# Zinc finger protein 746 (Znf746) in Mus musculus [Q3U133]

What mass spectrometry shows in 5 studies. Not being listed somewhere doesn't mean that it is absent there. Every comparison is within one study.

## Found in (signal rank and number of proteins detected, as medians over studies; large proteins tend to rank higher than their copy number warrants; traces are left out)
spinal cord stem cell cultures — rank 2900 of 4900 (1 study)

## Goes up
splenic follicular B cells from mice, sorted and activated in culture with anti-IgM and IL-4 for 24 h; Myc knockout vs control: 2.1-fold (n=3)
sorted male germ cells from mouse testis; zygotene vs leptotene spermatocytes: 2.5-fold (n=3)
sorted male germ cells from mouse testis; early pachytene vs zygotene spermatocytes: 1.5-fold (n=3)

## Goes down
primary B cells from mouse lymph nodes; activated vs naive: 6.6-fold (n=3)
CD19+ B cells sorted from lymph nodes of adult C57BL/6 mice; LPS and IL-4 (24 h) vs naive: 3.1-fold (n=3)
B cells purified from lymph nodes of adult C57BL/6 mice; anti-CD40 + IL-4 (40 h) vs naive: 1.7-fold (n=3)
B cells purified from lymph nodes of adult C57BL/6 mice; anti-IgM (40 h) vs naive: 3.4-fold (n=3)
B cells purified from lymph nodes of adult C57BL/6 mice; anti-IgM + anti-CD40 (40 h) vs naive: 1.9-fold (n=3)
B cells purified from lymph nodes of adult C57BL/6 mice; anti-IgM + anti-CD40 + IL-4 (40 h) vs naive: 2-fold (n=3)
B cells purified from lymph nodes of adult C57BL/6 mice; anti-IgM + IL-4 (40 h) vs naive: 2.2-fold (n=3)
membrane fraction of bone marrow cells from INR leukemic mice co-cultured with bone marrow endothelial cells; Compound 27 Elovl1 inhibitor (7 days) vs vehicle: 5-fold (n=3)
sorted male germ cells from mouse testis; round spermatids vs late diplotene spermatocytes: 1.6-fold (n=3)

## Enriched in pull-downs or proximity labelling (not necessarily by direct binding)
nuclear extracts of mouse embryonic stem cells incubated with beads; Klf2 pull-down vs control pull-down: quantified only in Klf2 pull-down (n=2, technical repeats)